# Effect of the GSK-3 inhibitor TWS119 on the proteome of chronically stimulated human CD8+ T cells [1-245 of 490]

Human blood CD8+ T cells were repeatedly stimulated through CD3 and CD28 in culture to model exhaustion. From the third stimulation onwards they were given either 7 µmol/L TWS119 or DMSO vehicle. TWS119 inhibits glycogen synthase kinase-3β, which stabilizes β-catenin and activates Wnt signalling. It is used to hold back effector differentiation of T cells and keep memory-like features.

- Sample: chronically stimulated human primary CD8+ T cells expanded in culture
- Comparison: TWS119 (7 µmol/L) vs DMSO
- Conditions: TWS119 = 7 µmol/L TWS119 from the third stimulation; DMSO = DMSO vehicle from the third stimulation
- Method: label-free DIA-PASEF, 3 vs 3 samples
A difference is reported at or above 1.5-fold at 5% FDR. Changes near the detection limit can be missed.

Of 2720 proteins compared, 209 were higher and 281 lower in “TWS119” than in “DMSO”.

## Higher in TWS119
- S100A4 (Protein S100-A4); 5.1-fold
- NPC2 (NPC intracellular cholesterol transporter 2); 4.9-fold
- RGS14 (Regulator of G-protein signaling 14); 4.2-fold
- RASSF2 (Ras association domain-containing protein 2); 3.7-fold
- CTSD (Cathepsin D); 3.2-fold
- COX6B1 (Cytochrome c oxidase subunit 6B1); 3.2-fold
- S100A6 (Protein S100-A6); 3.2-fold
- LGALS3BP (Galectin-3-binding protein); 3.1-fold
- FGD3 (FYVE, RhoGEF and PH domain-containing protein 3); 3.1-fold
- DPP4 (Dipeptidyl peptidase 4); 3-fold
- HLA-DPA1 (HLA class II histocompatibility antigen, DP alpha 1 chain); 2.7-fold
- TCIRG1 (V-type proton ATPase 116 kDa subunit a 3); 2.7-fold
- OSTF1 (Osteoclast-stimulating factor 1); 2.6-fold
- CTSC (Dipeptidyl peptidase 1); 2.6-fold
- BIN2 (Bridging integrator 2); 2.6-fold
- GIMAP4 (GTPase IMAP family member 4); 2.6-fold
- NAGA (Alpha-N-acetylgalactosaminidase); 2.5-fold
- ASAH1 (Acid ceramidase); 2.5-fold
- GNS (N-acetylglucosamine-6-sulfatase); 2.5-fold
- MT-ATP6 (ATP synthase F(0) complex subunit a); 2.4-fold
- SAMHD1 (Deoxynucleoside triphosphate triphosphohydrolase SAMHD1); 2.4-fold
- CAPNS1 (Calpain small subunit 1); 2.4-fold
- CXCR3 (C-X-C chemokine receptor type 3); 2.4-fold
- STOM (Stomatin); 2.4-fold
- CD8A (T-cell surface glycoprotein CD8 alpha chain); 2.4-fold
- DPP7 (Dipeptidyl peptidase 2); 2.4-fold
- PSAP (Prosaposin); 2.4-fold
- MT-CO1 (Cytochrome c oxidase subunit 1); 2.4-fold
- HEXA (Beta-hexosaminidase subunit alpha); 2.3-fold
- MAN2B1 (Lysosomal alpha-mannosidase); 2.3-fold
- ALAD (Delta-aminolevulinic acid dehydratase); 2.3-fold
- GIMAP5 (GTPase IMAP family member 5); 2.3-fold
- CAPG (Macrophage-capping protein); 2.3-fold
- PRKAB1 (5'-AMP-activated protein kinase subunit beta-1); 2.3-fold
- CRYZ (Quinone oxidoreductase); 2.3-fold
- NDRG1 (Protein NDRG1); 2.3-fold
- SERPINB9 (Serpin B9); 2.2-fold
- TRADD (Tumor necrosis factor receptor type 1-associated DEATH domain protein); 2.2-fold
- CST7 (Cystatin-F); 2.2-fold
- MT-CO2 (Cytochrome c oxidase subunit 2); 2.2-fold
- CD5 (T-cell surface glycoprotein CD5); 2.2-fold
- ALDH6A1 (Methylmalonate-semialdehyde/malonate-semialdehyde dehydrogenase [acylating], mitochondrial); 2.2-fold
- FDXR (NADPH:adrenodoxin oxidoreductase, mitochondrial); 2.2-fold
- S100A11 (Protein S100-A11); 2.2-fold
- TRB (T cell receptor beta chain MC.7.G5); 2.2-fold
- CNN2 (Calponin-2); 2.2-fold
- BLVRB (Flavin reductase (NADPH)); 2.2-fold
- CD6 (T-cell differentiation antigen CD6); 2.1-fold
- CASP6 (Caspase-6); 2.1-fold
- PRCP (Lysosomal Pro-X carboxypeptidase); 2.1-fold
- IQGAP2 (Ras GTPase-activating-like protein IQGAP2); 2.1-fold
- EMB (Embigin); 2.1-fold
- GIMAP1 (GTPase IMAP family member 1); 2.1-fold
- TPP1 (Tripeptidyl-peptidase 1); 2.1-fold
- SFXN3 (Sideroflexin-3); 2.1-fold
- HEXB (Beta-hexosaminidase subunit beta); 2.1-fold
- ARHGAP30 (Rho GTPase-activating protein 30); 2-fold
- ANXA4 (Annexin A4); 2-fold
- NIF3L1 (NIF3-like protein 1); 2-fold
- PYCARD (Apoptosis-associated speck-like protein containing a CARD); 2-fold
- OXSM (3-oxoacyl-[acyl-carrier-protein] synthase, mitochondrial); 2-fold
- CASP1 (Caspase-1); 2-fold
- NDRG3 (Protein NDRG3); 2-fold
- SH3BGRL (Adapter SH3BGRL); 2-fold
- TES (Testin); 2-fold
- ANXA5 (Annexin A5); 2-fold
- SASH3 (SAM and SH3 domain-containing protein 3); 2-fold
- BAX (Apoptosis regulator BAX); 2-fold
- LANCL1 (Glutathione S-transferase LANCL1); 2-fold
- ALDOC (Fructose-bisphosphate aldolase C); 1.9-fold
- CD99 (CD99 antigen); 1.9-fold
- F11R (Junctional adhesion molecule A); 1.9-fold
- SH3GL1 (Endophilin-A2); 1.9-fold
- IL18R1 (Interleukin-18 receptor 1); 1.9-fold
- HLA-DRA (HLA class II histocompatibility antigen, DR alpha chain); 1.9-fold
- PAG1 (Phosphoprotein associated with glycosphingolipid-enriched microdomains 1); 1.9-fold
- ADA (Adenosine deaminase); 1.9-fold
- IL16 (Pro-interleukin-16); 1.9-fold
- GNG2 (Guanine nucleotide-binding protein G(I)/G(S)/G(O) subunit gamma-2); 1.9-fold
- ATP5PD (ATP synthase peripheral stalk subunit d, mitochondrial); 1.9-fold
- PTPRC (Receptor-type tyrosine-protein phosphatase C); 1.9-fold
- CTSS (Cathepsin S); 1.9-fold
- APOL3 (Apolipoprotein L3); 1.9-fold
- ATP5F1D (ATP synthase F(1) complex subunit delta, mitochondrial); 1.8-fold
- NADSYN1 (Glutamine-dependent NAD(+) synthetase); 1.8-fold
- LNPEP (Leucyl-cystinyl aminopeptidase); 1.8-fold
- GPX1 (Glutathione peroxidase 1); 1.8-fold
- PRDX5 (Peroxiredoxin-5, mitochondrial); 1.8-fold
- UQCRC1 (Cytochrome b-c1 complex subunit 1, mitochondrial); 1.8-fold
- UQCRB (Cytochrome b-c1 complex subunit 7); 1.8-fold
- PLBD2 (Putative phospholipase B-like 2); 1.8-fold
- ANXA1 (Annexin A1); 1.8-fold
- CAT (Catalase); 1.8-fold
- DCXR (L-xylulose reductase); 1.8-fold
- NHERF1 (Na(+)/H(+) exchange regulatory cofactor NHE-RF1); 1.8-fold
- PFN1 (Profilin-1); 1.8-fold
- CYRIB (CYFIP-related Rac1 interactor B); 1.7-fold
- MVP (Major vault protein); 1.7-fold
- PRKAG1 (5'-AMP-activated protein kinase subunit gamma-1); 1.7-fold
- GGH (Gamma-glutamyl hydrolase); 1.7-fold
- CD63 (CD63 antigen); 1.7-fold
- PTPRCAP (Protein tyrosine phosphatase receptor type C-associated protein); 1.7-fold
- GSTK1 (Glutathione S-transferase kappa 1); 1.7-fold
- SDHB (Succinate dehydrogenase [ubiquinone] iron-sulfur subunit, mitochondrial); 1.7-fold
- RAC2 (Ras-related C3 botulinum toxin substrate 2); 1.7-fold
- NDUFV1 (NADH dehydrogenase [ubiquinone] flavoprotein 1, mitochondrial); 1.7-fold
- GSR (Glutathione reductase, mitochondrial); 1.7-fold
- GMFG (Glia maturation factor gamma); 1.7-fold
- MAPK14 (Mitogen-activated protein kinase 14); 1.7-fold
- GNB2 (Guanine nucleotide-binding protein G(I)/G(S)/G(T) subunit beta-2); 1.7-fold
- COASY (Bifunctional coenzyme A synthase); 1.7-fold
- GATD3 (Glutamine amidotransferase-like class 1 domain-containing protein 3, mitochondrial); 1.7-fold
- LYPLA2 (Acyl-protein thioesterase 2); 1.7-fold
- PPT1 (Palmitoyl-protein thioesterase 1); 1.7-fold
- COX5B (Cytochrome c oxidase subunit 5B, mitochondrial); 1.7-fold
- TXN2 (Thioredoxin, mitochondrial); 1.7-fold
- CD8B (T-cell surface glycoprotein CD8 beta chain); 1.7-fold
- PPA2 (Inorganic pyrophosphatase 2, mitochondrial); 1.7-fold
- CD3G (T-cell surface glycoprotein CD3 gamma chain); 1.7-fold
- FNTA (Protein farnesyltransferase/geranylgeranyltransferase type-1 subunit alpha); 1.7-fold
- CORO1A (Coronin-1A); 1.7-fold
- RABGAP1L (Rab GTPase-activating protein 1-like); 1.7-fold

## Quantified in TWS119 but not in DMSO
- ADA2 (Adenosine deaminase 2); 3/3 replicates

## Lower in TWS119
- RPL36 (Large ribosomal subunit protein eL36); 7.7-fold
- RPL27 (Large ribosomal subunit protein eL27); 6.3-fold
- NOC2L (Nucleolar complex protein 2 homolog); 6-fold
- RPL14 (Large ribosomal subunit protein eL14); 5.9-fold
- RPL10A (Large ribosomal subunit protein uL1); 5.8-fold
- RPL18A (Large ribosomal subunit protein eL20); 5.8-fold
- RPL30 (Large ribosomal subunit protein eL30); 5.7-fold
- RPL4 (Large ribosomal subunit protein uL4); 5.6-fold
- RPL32 (Large ribosomal subunit protein eL32); 5.6-fold
- RPS13 (Small ribosomal subunit protein uS15); 5.4-fold
- FAU (Ubiquitin-like FUBI-ribosomal protein eS30 fusion protein); 5.4-fold
- RPL28 (Large ribosomal subunit protein eL28); 5.3-fold
- RPS25 (Small ribosomal subunit protein eS25); 5.2-fold
- RPL15 (Large ribosomal subunit protein eL15); 5.2-fold
- RPL6 (Large ribosomal subunit protein eL6); 5.1-fold
- RPL35A (Large ribosomal subunit protein eL33); 5.1-fold
- RPL12 (Large ribosomal subunit protein uL11); 5.1-fold
- RPL36AL (Ribosomal protein eL42-like); 5-fold
- RPL7A (Large ribosomal subunit protein eL8); 5-fold
- RPS10 (Small ribosomal subunit protein eS10); 4.9-fold
- RPL7 (Large ribosomal subunit protein uL30); 4.9-fold
- RPL35 (Large ribosomal subunit protein uL29); 4.9-fold
- TNFSF4 (Tumor necrosis factor ligand superfamily member 4); 4.8-fold
- RPL21 (Large ribosomal subunit protein eL21); 4.7-fold
- NELFA (Negative elongation factor A); 4.7-fold
- RPS5 (Small ribosomal subunit protein uS7); 4.7-fold
- RPL13 (Large ribosomal subunit protein eL13); 4.5-fold
- DDX50 (ATP-dependent RNA helicase DDX50); 4.5-fold
- DDX21 (Nucleolar RNA helicase 2); 4.5-fold
- RPS18 (Small ribosomal subunit protein uS13); 4.4-fold
- RPLP0 (Large ribosomal subunit protein uL10); 4.3-fold
- RPL11 (Large ribosomal subunit protein uL5); 4.3-fold
- RPS15A (Small ribosomal subunit protein uS8); 4.3-fold
- RPS28 (Small ribosomal subunit protein eS28); 4.3-fold
- RPS7 (Small ribosomal subunit protein eS7); 4.3-fold
- DDX47 (Probable ATP-dependent RNA helicase DDX47); 4.3-fold
- RPS4X (Small ribosomal subunit protein eS4, X isoform); 4.2-fold
- RPL34 (Large ribosomal subunit protein eL34); 4.2-fold
- RPL13A (Large ribosomal subunit protein uL13); 4.2-fold
- RPS3A (Small ribosomal subunit protein eS1); 4.2-fold
- RPL8 (Large ribosomal subunit protein uL2); 4.1-fold
- RPL9 (Large ribosomal subunit protein uL6); 4.1-fold
- RPS8 (Small ribosomal subunit protein eS8); 4.1-fold
- RPL29 (Large ribosomal subunit protein eL29); 4.1-fold
- RPS19 (Small ribosomal subunit protein eS19); 3.9-fold
- RPS15 (Small ribosomal subunit protein uS19); 3.9-fold
- RPL26 (Large ribosomal subunit protein uL24); 3.8-fold
- NCL (Nucleolin); 3.8-fold
- RPS23 (Small ribosomal subunit protein uS12); 3.7-fold
- RPS26 (Small ribosomal subunit protein eS26); 3.7-fold
- DDX5 (Probable ATP-dependent RNA helicase DDX5); 3.7-fold
- RPL10 (Large ribosomal subunit protein uL16); 3.6-fold
- RPL27A (Large ribosomal subunit protein uL15); 3.6-fold
- RPL39/RPL39P5 (Large ribosomal subunit protein eL39); 3.6-fold
- URB1 (Nucleolar pre-ribosomal-associated protein 1); 3.5-fold
- RPS14 (Small ribosomal subunit protein uS11); 3.5-fold
- RPLP2 (Large ribosomal subunit protein P2); 3.5-fold
- SERBP1 (SERPINE1 mRNA-binding protein 1); 3.5-fold
- RPL36A (Large ribosomal subunit protein eL42); 3.5-fold
- PDAP1 (28 kDa heat- and acid-stable phosphoprotein); 3.4-fold
- RPS20 (Small ribosomal subunit protein uS10); 3.4-fold
- RPL19 (Large ribosomal subunit protein eL19); 3.4-fold
- RPS2 (Small ribosomal subunit protein uS5); 3.3-fold
- RPL3 (Large ribosomal subunit protein uL3); 3.3-fold
- RPL23A (Large ribosomal subunit protein uL23); 3.3-fold
- RPL18 (Large ribosomal subunit protein eL18); 3.2-fold
- EIF1 (Eukaryotic translation initiation factor 1); 3.2-fold
- GAR1 (H/ACA ribonucleoprotein complex subunit 1); 3.2-fold
- RPS16 (Small ribosomal subunit protein uS9); 3.2-fold
- DDX49 (Probable ATP-dependent RNA helicase DDX49); 3.2-fold
- H1-10 (Histone H1.10); 3.2-fold
- EMC1 (ER membrane protein complex subunit 1); 3.2-fold
- RPS9 (Small ribosomal subunit protein uS4); 3.2-fold
- ABCF1 (ATP-binding cassette sub-family F member 1); 3.1-fold
- RRM2 (Ribonucleoside-diphosphate reductase subunit M2); 3.1-fold
- CAPRIN1 (Caprin-1); 3.1-fold
- YBX3 (Y-box-binding protein 3); 3-fold
- RPL31 (Large ribosomal subunit protein eL31); 3-fold
- RPS6 (Small ribosomal subunit protein eS6); 3-fold
- RPL24 (Large ribosomal subunit protein eL24); 3-fold
- RPS3 (Small ribosomal subunit protein uS3); 3-fold
- PWP1 (Periodic tryptophan protein 1 homolog); 3-fold
- RPL17 (Large ribosomal subunit protein uL22); 3-fold
- NOP2 (28S rRNA (cytosine(4447)-C(5))-methyltransferase); 2.9-fold
- SFPQ (Splicing factor, proline- and glutamine-rich); 2.9-fold
- RBM3 (RNA-binding protein 3); 2.8-fold
- RCC2 (Protein RCC2); 2.8-fold
- YRDC (Threonylcarbamoyl-AMP synthase); 2.8-fold
- SSRP1 (FACT complex subunit SSRP1); 2.8-fold
- RPL5 (Large ribosomal subunit protein uL18); 2.8-fold
- METAP2 (Methionine aminopeptidase 2); 2.8-fold
- RPL37A (Large ribosomal subunit protein eL43); 2.8-fold
- XCL1/XCL2 (Lymphotactin); 2.8-fold
- DDX3X (ATP-dependent RNA helicase DDX3X); 2.8-fold
- PDCD2L (Programmed cell death protein 2-like); 2.8-fold
- NUP153 (Nuclear pore complex protein Nup153); 2.7-fold
- FBL (rRNA 2'-O-methyltransferase fibrillarin); 2.7-fold
- RPS11 (Small ribosomal subunit protein uS17); 2.7-fold
- RPS29 (Small ribosomal subunit protein uS14); 2.7-fold
- TYMS (Thymidylate synthase); 2.7-fold
- RPS27 (Small ribosomal subunit protein eS27); 2.7-fold
- RPS24 (Small ribosomal subunit protein eS24); 2.7-fold
- YTHDF2 (YTH domain-containing family protein 2); 2.7-fold
- RPS17 (Small ribosomal subunit protein eS17); 2.6-fold
- NONO (Non-POU domain-containing octamer-binding protein); 2.6-fold
- HECTD1 (E3 ubiquitin-protein ligase HECTD1); 2.6-fold
- HACD3 (Very-long-chain (3R)-3-hydroxyacyl-CoA dehydratase 3); 2.6-fold
- RPL22 (Large ribosomal subunit protein eL22); 2.6-fold
- DDX18 (ATP-dependent RNA helicase DDX18); 2.6-fold
- RRP1 (Ribosomal RNA processing protein 1 homolog A); 2.6-fold
- PSMB5 (Proteasome subunit beta type-5); 2.6-fold
- KRR1 (KRR1 small subunit processome component homolog); 2.6-fold
- RSL1D1 (Ribosomal L1 domain-containing protein 1); 2.6-fold
- FSCN1 (Fascin); 2.5-fold
- FUS (RNA-binding protein FUS); 2.5-fold
- ABCF2 (ATP-binding cassette sub-family F member 2); 2.5-fold
- SEMA4A (Semaphorin-4A); 2.5-fold
- PSPC1 (Paraspeckle component 1); 2.5-fold
- H1-4 (Histone H1.4); 2.5-fold
- G3BP1 (Ras GTPase-activating protein-binding protein 1); 2.5-fold
- HMGCS1 (Hydroxymethylglutaryl-CoA synthase, cytoplasmic); 2.5-fold
- HP1BP3 (Heterochromatin protein 1-binding protein 3); 2.4-fold

Many proteins of both ribosomal subunits are lower with TWS119, along with the nucleolar helicases DDX21 and DDX50 and NOC2L. This points to reduced ribosome production and cell growth. Lysosomal hydrolases and lipid-handling proteins are higher, including cathepsins D and C, NPC2, prosaposin, acid ceramidase, HEXA, NAGA and GNS, together with the V-ATPase subunit TCIRG1, which suggests greater lysosomal capacity.